**ccdc-47 PAT complex subunit CCDC47, Caenorhabditis elegans [Q23382]**

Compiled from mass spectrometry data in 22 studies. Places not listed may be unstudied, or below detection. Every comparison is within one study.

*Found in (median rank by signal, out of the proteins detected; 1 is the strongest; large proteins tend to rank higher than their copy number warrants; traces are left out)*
young adult | rank 800 of 5200 (2 studies, 410 to 1200)
whole animal | rank 1100 of 5000 (3 studies, 790 to 1500)
whole organism | rank 1200 of 4100 (6 studies, 830 to 1900)
larva | rank 1100 of 3300 (1 study)
intestine | rank 910 of 2100 (1 study)
whole body | rank 1400 of 5100 (4 studies, 1200 to 1500)
gonad | rank 1100 of 2500 (1 study)
L4 larva | rank 920 of 1700 (1 study)
adult worm | rank 1100 of 1900 (1 study)
dauer larva | rank 1500 of 3100 (1 study)

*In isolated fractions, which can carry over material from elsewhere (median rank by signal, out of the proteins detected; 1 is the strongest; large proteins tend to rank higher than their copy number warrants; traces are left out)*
whole animal, polysomes | rank 380 of 2900 (1 study)
whole animal, insoluble fraction | rank 800 of 3900 (1 study)

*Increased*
single whole aged Caenorhabditis elegans worms | mobility class C vs mobility class B | 1.7× (n=10)

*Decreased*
whole L1 larvae of Caenorhabditis elegans lin-52(n771) mutants | UV-B (60 mJ/cm2, 6 h) vs mock treatment | 1.6× (n=5)

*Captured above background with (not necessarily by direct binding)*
streptavidin pull-downs from whole-worm lysates of Caenorhabditis elegans | SUTU-7::TurboID pull-down vs rab-3 promoter TurboID control pull-down | 14× (n=3)

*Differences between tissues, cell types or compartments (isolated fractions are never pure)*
Caenorhabditis elegans | gonad vs intestine, tissue pooled from five worms | 1.7× lower (n=4)